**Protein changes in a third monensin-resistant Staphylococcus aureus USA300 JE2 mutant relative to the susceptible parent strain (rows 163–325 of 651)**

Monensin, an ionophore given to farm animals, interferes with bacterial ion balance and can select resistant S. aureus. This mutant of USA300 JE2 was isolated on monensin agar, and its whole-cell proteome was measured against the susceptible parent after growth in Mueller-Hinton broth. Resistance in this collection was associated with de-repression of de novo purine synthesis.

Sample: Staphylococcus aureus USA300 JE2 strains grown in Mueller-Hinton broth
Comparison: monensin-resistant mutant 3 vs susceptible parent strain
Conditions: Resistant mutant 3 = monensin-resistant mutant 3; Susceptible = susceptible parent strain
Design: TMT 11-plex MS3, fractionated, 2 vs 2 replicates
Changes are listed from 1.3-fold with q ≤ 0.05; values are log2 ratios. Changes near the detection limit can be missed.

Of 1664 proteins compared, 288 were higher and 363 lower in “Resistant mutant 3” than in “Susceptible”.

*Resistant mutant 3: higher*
SAOUHSC_01459 DUF4889 domain-containing protein — +0.9, 2/2 agree, q=0.001
SAOUHSC_02815 MFS domain-containing protein — +0.9, 2/2 agree, q=0.0002
SAOUHSC_00086 Acetoin(diacetyl) reductase — +0.9, 2/2 agree, q=0.0003
SAOUHSC_02243 Uncharacterized leukocidin-like protein 2 — +0.9, 2/2 agree, q=0.009
carB Carbamoyl phosphate synthase large chain — +0.9, 2/2 agree, q=0.0005
carA Carbamoyl-phosphate synthase small chain — +0.8, 2/2 agree, q=0.0006
ldh2 L-lactate dehydrogenase 2 — +0.8, 2/2 agree, q=0.0002
SAOUHSC_02241 Uncharacterized leukocidin-like protein 1 — +0.8, 2/2 agree, q=0.003
pyrC Dihydroorotase — +0.8, 2/2 agree, q=0.0001
SAOUHSC_00204 Flavohemoglobin — +0.8, 2/2 agree, q=0.0002
SAOUHSC_02909 DHOdehase — +0.8, 2/2 agree, q=0.0002
SAOUHSC_01058 GTP-binding protein TypA, putative — +0.8, 2/2 agree, q=0.0002
SAOUHSC_00437 Uncharacterized protein — +0.8, 2/2 agree, q=0.0006
SAOUHSC_00316 Uncharacterized protein — +0.8, 2/2 agree, q=0.004
SAOUHSC_01455 Dynamin N-terminal domain-containing protein — +0.8, 2/2 agree, q=0.0002
SAOUHSC_01888 Riboflavin synthase, alpha subunit — +0.8, 2/2 agree, q=0.0003
recU Holliday junction resolvase RecU — +0.8, 2/2 agree, q=0.0004
SAOUHSC_01284 Aminotransferase class I/II-fold pyridoxal phosphate-dependent enzyme — +0.8, 2/2 agree, q=0.0002
pckA Phosphoenolpyruvate carboxykinase (ATP) — +0.8, 2/2 agree, q=0.0002
SAOUHSC_01137 Noncanonical pyrimidine nucleotidase, YjjG family — +0.8, 2/2 agree, q=0.0002
nanA N-acetylneuraminate lyase — +0.8, 2/2 agree, q=0.0003
SAOUHSC_00142 Formate dehydrogenase — +0.8, 2/2 agree, q=0.0003
trmD tRNA (guanine-N(1)-)-methyltransferase — +0.8, 2/2 agree, q=0.0002
ribBA Riboflavin biosynthesis protein RibBA — +0.8, 2/2 agree, q=0.0002
SAOUHSC_02401 Uncharacterized protein — +0.8, 2/2 agree, q=0.004
SAOUHSC_01163 Pseudouridine synthase — +0.7, 2/2 agree, q=0.0002
cntA Metal-staphylopine-binding protein CntA — +0.7, 2/2 agree, q=0.0005
sbi Immunoglobulin-binding protein Sbi — +0.7, 2/2 agree, q=0.03
cshA DEAD-box ATP-dependent RNA helicase CshA — +0.7, 2/2 agree, q=0.0002
clpL ATP-dependent Clp protease ATP-binding subunit ClpL — +0.7, 2/2 agree, q=0.0007
SAOUHSC_00637 ABC transporter domain-containing protein — +0.7, 2/2 agree, q=0.001
SAOUHSC_02861 Methylated-DNA--protein-cysteine methyltransferase — +0.7, 2/2 agree, q=0.0003
pyrB Aspartate carbamoyltransferase catalytic subunit — +0.7, 2/2 agree, q=0.0003
SAOUHSC_02682 uroporphyrinogen-III C-methyltransferase — +0.7, 2/2 agree, q=0.0005
SAOUHSC_00302 Oxidored_FMN domain-containing protein — +0.7, 2/2 agree, q=0.0003
hutH Histidine ammonia-lyase — +0.7, 2/2 agree, q=0.0002
SAOUHSC_01460 THUMP domain-containing protein — +0.7, 2/2 agree, q=0.0003
SAOUHSC_01889 Riboflavin biosynthesis protein RibD — +0.7, 2/2 agree, q=0.0002
coaW Type II pantothenate kinase — +0.7, 2/2 agree, q=0.0002
pyrE Orotate phosphoribosyltransferase — +0.7, 2/2 agree, q=0.004
SAOUHSC_02844 Abhydrolase_3 domain-containing protein — +0.7, 2/2 agree, q=0.0002
parC DNA topoisomerase 4 subunit A — +0.7, 2/2 agree, q=0.0002
SAOUHSC_00336 Probable acetyl-CoA acyltransferase — +0.7, 2/2 agree, q=0.0002
deoC Deoxyribose-phosphate aldolase — +0.7, 2/2 agree, q=0.0002
msrA2 Peptide methionine sulfoxide reductase MsrA 2 — +0.7, 2/2 agree, q=0.004
SAOUHSC_02614 Type-1 mutarotase — +0.7, 2/2 agree, q=0.0002
SAOUHSC_01265 TIGR00282 family metallophosphoesterase — +0.7, 2/2 agree, q=0.0003
uppP Undecaprenyl-diphosphatase — +0.7, 2/2 agree, q=0.001
SAOUHSC_02579 FAD_binding_3 domain-containing protein — +0.7, 2/2 agree, q=0.0003
SAOUHSC_00308 Lipoate--protein ligase — +0.7, 2/2 agree, q=0.0008
whiA Probable cell division protein WhiA — +0.7, 2/2 agree, q=0.001
SAOUHSC_02921 Alpha-acetolactate decarboxylase — +0.7, 2/2 agree, q=0.0003
sspP Staphopain A — +0.7, 2/2 agree, q=0.004
SAOUHSC_01735 ThiF domain-containing protein — +0.7, 2/2 agree, q=0.0003
drp35 Lactonase drp35 — +0.7, 2/2 agree, q=0.0003
ychF Ribosome-binding ATPase YchF — +0.7, 2/2 agree, q=0.0003
SAOUHSC_02648 L-lactate permease — +0.6, 2/2 agree, q=0.0003
SAOUHSC_01077 DUF177 domain-containing protein — +0.6, 2/2 agree, q=0.0003
ldh1 L-lactate dehydrogenase 1 — +0.6, 2/2 agree, q=0.0003
sarS HTH-type transcriptional regulator SarS — +0.6, 2/2 agree, q=0.0004
SAOUHSC_00579 Phosphomevalonate kinase — +0.6, 2/2 agree, q=0.0005
SAOUHSC_00060 PhoU domain-containing protein — +0.6, 2/2 agree, q=0.0003
SAOUHSC_01425 N-acetyltransferase domain-containing protein — +0.6, 2/2 agree, q=0.003
SAOUHSC_02930 Signal transduction protein TRAP — +0.6, 2/2 agree, q=0.002
ndk Nucleoside diphosphate kinase — +0.6, 2/2 agree, q=0.0005
SAOUHSC_01332 CAP domain-containing protein — +0.6, 2/2 agree, q=0.0008
SAOUHSC_00655 DhaK domain-containing protein — +0.6, 2/2 agree, q=0.0003
SAOUHSC_00540 dNK domain-containing protein — +0.6, 2/2 agree, q=0.0003
SAOUHSC_02322 Copper-sensing transcriptional repressor CsoR — +0.6, 2/2 agree, q=0.01
glpK Glycerol kinase — +0.6, 2/2 agree, q=0.0003
SAOUHSC_01802 Citrate synthase (unknown stereospecificity) — +0.6, 2/2 agree, q=0.0008
SAOUHSC_02629 Drug resistance transporter, EmrB/QacA subfamily, putative — +0.6, 2/2 agree, q=0.001
SAOUHSC_01646 Glucokinase — +0.6, 2/2 agree, q=0.0003
rsmG Ribosomal RNA small subunit methyltransferase G — +0.6, 2/2 agree, q=0.0003
mqo Probable malate:quinone oxidoreductase — +0.6, 2/2 agree, q=0.0004
SAOUHSC_02590 AA_permease domain-containing protein — +0.6, 2/2 agree, q=0.0003
rnpA Ribonuclease P protein component — +0.6, 2/2 agree, q=0.0003
SAOUHSC_01138 Uncharacterized N-acetyltransferase SAOUHSC_01138 — +0.6, 2/2 agree, q=0.0003
queG Epoxyqueuosine reductase — +0.6, 2/2 agree, q=0.0003
queA S-adenosylmethionine:tRNA ribosyltransferase-isomerase — +0.6, 2/2 agree, q=0.0004
murA UDP-N-acetylglucosamine 1-carboxyvinyltransferase — +0.6, 2/2 agree, q=0.0006

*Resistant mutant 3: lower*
SAOUHSC_02645 Uncharacterized HTH-type transcriptional regulator SAOUHSC_02645 — -1.1, 2/2 agree, q=0.0001
SAOUHSC_02264 Accessory gene regulator protein C — -1.1, 2/2 agree, q=7e-05
essD Type VII secretion system protein EssD — -1.1, 2/2 agree, q=0.001
SAOUHSC_02661 PTS system sucrose-specific IIBC component, putative — -1.1, 2/2 agree, q=0.003
SAOUHSC_00663 N-acetyltransferase domain-containing protein — -1.1, 2/2 agree, q=0.0003
SAOUHSC_02374 Peptidase M20 domain-containing protein 2 — -1.1, 2/2 agree, q=0.0001
SAOUHSC_01107 dITP/XTP pyrophosphatase — -1.1, 2/2 agree, q=8e-05
SAOUHSC_00013 AB hydrolase-1 domain-containing protein — -1.1, 2/2 agree, q=0.0004
SAOUHSC_00717 DM13 domain-containing protein — -1.1, 2/2 agree, q=0.0003
copZ Copper chaperone CopZ — -1.1, 2/2 agree, q=0.001
SAOUHSC_02814 Integral membrane protein — -1.1, 2/2 agree, q=0.0001
SAOUHSC_02832 ABC transporter domain-containing protein — -1.1, 2/2 agree, q=0.0003
SAOUHSC_02309 YdbS-like PH domain-containing protein — -1.0, 2/2 agree, q=0.0002
SAOUHSC_01990 Amino acid ABC transporter, ATP-binding protein, putative — -1.0, 2/2 agree, q=0.0002
SAOUHSC_02912 3-dmu-9_3-mt domain-containing protein — -1.0, 2/2 agree, q=0.007
SAOUHSC_00925 ABC transporter domain-containing protein — -1.0, 2/2 agree, q=0.0002
SAOUHSC_00285 Putative hemin transport system permease protein HrtB — -1.0, 2/2 agree, q=0.001
SAOUHSC_01742 (p)ppGpp synthase — -1.0, 2/2 agree, q=8e-05
SAOUHSC_02811 RelA_SpoT domain-containing protein — -1.0, 2/2 agree, q=8e-05
mraZ Transcriptional regulator MraZ — -1.0, 2/2 agree, q=0.0002
secA2 Protein translocase subunit SecA 2 — -1.0, 2/2 agree, q=0.0003
SAOUHSC_02150 Thioredoxin family protein — -1.0, 2/2 agree, q=0.0001
SAOUHSC_02308 YdbS-like PH domain-containing protein — -1.0, 2/2 agree, q=9e-05
ilvA L-threonine dehydratase biosynthetic IlvA — -1.0, 2/2 agree, q=0.004
nikB Nickel import system permease protein NikB — -1.0, 2/2 agree, q=0.0006
SAOUHSC_02525 Efflux RND transporter permease subunit — -1.0, 2/2 agree, q=0.0002
apt Adenine phosphoribosyltransferase — -1.0, 2/2 agree, q=0.0002
SAOUHSC_02460 Aldo_ket_red domain-containing protein — -1.0, 2/2 agree, q=0.0002
SAOUHSC_00324 Ribosomal-protein-serine acetyltransferase, putative — -1.0, 2/2 agree, q=0.0003
nikA Nickel-binding protein NikA — -1.0, 2/2 agree, q=9e-05
spx Global transcriptional regulator Spx — -1.0, 2/2 agree, q=0.0003
SAOUHSC_01264 Uncharacterized protein — -1.0, 2/2 agree, q=0.002
SAOUHSC_01399 Uncharacterized hydrolase SAOUHSC_01399 — -1.0, 2/2 agree, q=0.0003
SAOUHSC_02650 Uncharacterized lipoprotein SAOUHSC_02650 — -1.0, 2/2 agree, q=9e-05
alr1 Alanine racemase 1 — -1.0, 2/2 agree, q=0.0003
SAOUHSC_00330 DUF1398 domain-containing protein — -1.0, 2/2 agree, q=0.002
SAOUHSC_02152 ABC transporter, ATP-binding protein, putative — -0.9, 2/2 agree, q=9e-05
trpD Anthranilate phosphoribosyltransferase — -0.9, 2/2 agree, q=0.007
SAOUHSC_01024 Uncharacterized protein — -0.9, 2/2 agree, q=0.007
SAOUHSC_00297 MurR/RpiR family transcriptional regulator — -0.9, 2/2 agree, q=9e-05
fdhD Sulfur carrier protein FdhD — -0.9, 2/2 agree, q=0.0001
SAOUHSC_01852 Chorismate mutase domain-containing protein — -0.9, 2/2 agree, q=0.0003
SAOUHSC_02145 Uncharacterized protein — -0.9, 2/2 agree, q=0.001
SAOUHSC_02373 L-aspartate--L-methionine ligase — -0.9, 2/2 agree, q=0.0003
SAOUHSC_00452 Protein from nitrogen regulatory protein P-II (GLNB) family — -0.9, 2/2 agree, q=0.0003
aldH1 4,4'-diaponeurosporen-aldehyde dehydrogenase — -0.9, 2/2 agree, q=0.0001
proC Pyrroline-5-carboxylate reductase — -0.9, 2/2 agree, q=0.0004
SAOUHSC_00806 Uncharacterized protein — -0.9, 2/2 agree, q=0.0002
SAOUHSC_00287 ABC transporter, ATP-binding protein, putative — -0.9, 2/2 agree, q=0.002
SAOUHSC_00845 UPF0337 protein SAOUHSC_00845 — -0.9, 2/2 agree, q=0.005
SAOUHSC_00880 Na+/H+ antiporter family protein — -0.9, 2/2 agree, q=0.0001
pstS Phosphate-binding protein PstS — -0.9, 2/2 agree, q=0.0003
SAOUHSC_00581 FAD-containing oxidoreductase — -0.9, 2/2 agree, q=0.0002
metE 5-methyltetrahydropteroyltriglutamate--homocysteine methyltransferase — -0.9, 2/2 agree, q=0.0005
SAOUHSC_00367 L-cystine uptake protein TcyP — -0.9, 2/2 agree, q=0.0005
SAOUHSC_00135 DUF4242 domain-containing protein — -0.9, 2/2 agree, q=0.0003
SAOUHSC_01991 ABC transporter, permease protein, putative — -0.9, 2/2 agree, q=0.0005
SAOUHSC_01326 AA_permease domain-containing protein — -0.9, 2/2 agree, q=0.0003
SAOUHSC_00873 NifU domain-containing protein — -0.8, 2/2 agree, q=0.0005
sodA Superoxide dismutase [Mn] 1 — -0.8, 2/2 agree, q=0.0002
ezrA Septation ring formation regulator EzrA — -0.8, 2/2 agree, q=0.0001
SAOUHSC_01854 Maebl — -0.8, 2/2 agree, q=0.0005
SAOUHSC_02704 ZT_dimer domain-containing protein — -0.8, 2/2 agree, q=0.0004
SAOUHSC_02443 Alkaline shock response membrane anchor protein AmaP — -0.8, 2/2 agree, q=0.0009
lacB Galactose-6-phosphate isomerase subunit LacB — -0.8, 2/2 agree, q=0.004
SAOUHSC_01728 Bac_luciferase domain-containing protein — -0.8, 2/2 agree, q=0.0002
hisC Histidinol-phosphate aminotransferase — -0.8, 2/2 agree, q=0.0003
essC Type VII secretion system protein EssC — -0.8, 2/2 agree, q=0.0004
SAOUHSC_01729 Uncharacterized protein — -0.8, 2/2 agree, q=0.01
hisF Multifunctional fusion protein — -0.8, 2/2 agree, q=0.001
guaA GMP synthase [glutamine-hydrolyzing] — -0.8, 2/2 agree, q=0.0002
SAOUHSC_02461 Transcriptional regulator, merR family, putative — -0.8, 2/2 agree, q=0.0006
azoR FMN-dependent NADH:quinone oxidoreductase — -0.8, 2/2 agree, q=0.0002
acpS Holo-[acyl-carrier-protein] synthase — -0.8, 2/2 agree, q=0.0006
SAOUHSC_00168 ABC transmembrane type-1 domain-containing protein — -0.8, 2/2 agree, q=0.001
fnbA Fibronectin-binding protein A — -0.8, 2/2 agree, q=0.004
sarA Transcriptional regulator SarA — -0.8, 2/2 agree, q=0.0003
SAOUHSC_03019 ABC transporter, ATP-binding protein, putative — -0.8, 2/2 agree, q=0.001
SAOUHSC_00244 Uncharacterized protein — -0.8, 2/2 agree, q=0.0002
ftnA Bacterial non-heme ferritin — -0.8, 2/2 agree, q=0.0003
SAOUHSC_02731 Na_H_Exchanger domain-containing protein — -0.8, 2/2 agree, q=0.0003
SAOUHSC_00989 Aminotransferase — -0.8, 2/2 agree, q=0.0002